Plasmodium falciparum PF3D7_1339400, Cytochrome c oxidase subunit ApiCOX14, putative

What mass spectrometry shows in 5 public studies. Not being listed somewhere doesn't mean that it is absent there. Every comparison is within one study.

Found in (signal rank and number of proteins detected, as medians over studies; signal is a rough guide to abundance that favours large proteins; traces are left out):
  stage V gametocytes: #950 of 2300 (1 study)
  cultured cells: #1500 of 4100 (1 study)
  gametocytes: #1400 of 3300 (2 studies, 1100 to 1600)
  cultured cells (Plasmodium falciparum with Homo sapiens): #1700 of 2500 (1 study)

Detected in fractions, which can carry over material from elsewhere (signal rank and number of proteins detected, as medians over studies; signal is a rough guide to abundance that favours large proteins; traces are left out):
  gametocytes, 35-45% sucrose fraction: #140 of 1700 (1 study)
  gametocytes, 45-60% sucrose fraction: #180 of 1700 (1 study)
  gametocytes, 25-35% sucrose fraction: #480 of 1600 (1 study)

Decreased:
  GD1 knockout vs wild type, day 5 — Plasmodium falciparum gametocytes in cultured human red blood cells — 1.9x (n=5)